## Plasma proteins in pulmonary arterial hypertension compared with healthy adults

Pulmonary arterial hypertension is a progressive disease in which small pulmonary arteries remodel and narrow, raising pressure in the lung circulation and eventually causing right heart failure. Plasma from patients, collected during fasting right heart catheterization, was compared with plasma from healthy controls. Both were analysed without depletion of abundant proteins, using data-independent acquisition mass spectrometry. The patient group spans several causes of the disease and includes people on a range of treatments.

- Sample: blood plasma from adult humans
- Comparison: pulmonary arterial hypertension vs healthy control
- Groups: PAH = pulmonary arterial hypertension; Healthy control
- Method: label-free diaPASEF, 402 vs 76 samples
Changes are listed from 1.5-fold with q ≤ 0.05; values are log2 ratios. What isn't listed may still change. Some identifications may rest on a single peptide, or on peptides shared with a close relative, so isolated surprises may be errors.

Of 1006 proteins compared, 16 were higher and 9 lower in “PAH” than in “Healthy control”.

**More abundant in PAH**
C-reactive protein (CRP) [P02741]: +2.0, 355/402 agree; Pregnancy zone protein (PZP) [P20742]: +1.3, 324/402 agree; Protein S100-A9 (S100A9) [P06702]: +1.1, 287/402 agree; Superoxide dismutase [Mn], mitochondrial (SOD2) [P04179]: +0.9, 289/402 agree; Fumarylacetoacetase (FAH) [P16930]: +0.9, 336/402 agree; Ras suppressor protein 1 (RSU1) [Q15404]: +0.9, 283/402 agree; Platelet basic protein (PPBP) [P02775]: +0.8, 319/402 agree; Bone marrow proteoglycan (PRG2) [P13727]: +0.7, 313/402 agree; Platelet factor 4 (PF4) [P02776]: +0.7, 319/402 agree; Profilin-1 (PFN1) [P07737]: +0.7, 286/402 agree; Immunoglobulin lambda constant 7 (IGLC7) [A0M8Q6]: +0.7, 287/402 agree.
Platelet factor 4 variant (PF4V1) [P10720]: +0.7, 307/402 agree; Fibulin-5 (FBLN5) [Q9UBX5]: +0.6, 342/402 agree; SPARC (SPARC) [P09486]: +0.6, 282/402 agree; Metalloproteinase inhibitor 1 (TIMP1) [P01033]: +0.6, 298/402 agree; Protein S100-A8 (S100A8) [P05109]: +0.6, 317/402 agree.

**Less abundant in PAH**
Endothelial protein C receptor (PROCR) [Q9UNN8]: -0.8, 325/402 agree; Apolipoprotein C-II (APOC2) [P02655]: -0.8, 331/402 agree; Cartilage acidic protein 1 (CRTAC1) [Q9NQ79]: -0.7, 303/402 agree; Apolipoprotein A-IV (APOA4) [P06727]: -0.7, 337/402 agree; Beta-Ala-His dipeptidase (CNDP1) [Q96KN2]: -0.7, 299/402 agree; Serum paraoxonase/lactonase 3 (PON3) [Q15166]: -0.7, 334/402 agree; Apolipoprotein C-III (APOC3) [P02656]: -0.6, 346/402 agree; Peptidase inhibitor 16 (PI16) [Q6UXB8]: -0.6, 321/402 agree; Anthrax toxin receptor 2 (ANTXR2) [P58335]: -0.6, 331/402 agree.

C-reactive protein is the largest rise, alongside the neutrophil alarmins S100A8 and S100A9 and the platelet chemokines PPBP, PF4 and PF4V1. Together these point to systemic inflammation and platelet activation, both reported in this disease, although platelet proteins are also sensitive to how blood is handled. Several apolipoproteins (C-II, C-III, A-IV) and the lipoprotein-associated PON3 are lower. Pregnancy zone protein is strongly sex- and hormone-dependent, and the disease is more common in women, so its rise may partly reflect the make-up of the groups.